## Mus musculus Cytochrome P450 (Cyp2a22) [B2RXZ2]

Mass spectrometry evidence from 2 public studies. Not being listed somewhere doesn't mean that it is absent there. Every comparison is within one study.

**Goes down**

* livers of adult female mice after 24 h fasting | hepatocyte Tsc1 knockout with RagA GTP vs wild type | 5.5× (n=4)

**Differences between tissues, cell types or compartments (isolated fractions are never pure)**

* Mus musculus nuclear extract | kidney vs liver, ZT4 | quantified only in Liver ZT4 (n=3)
* Mus musculus nuclear extract | kidney vs liver, ZT10 | quantified only in Liver ZT10 (n=3)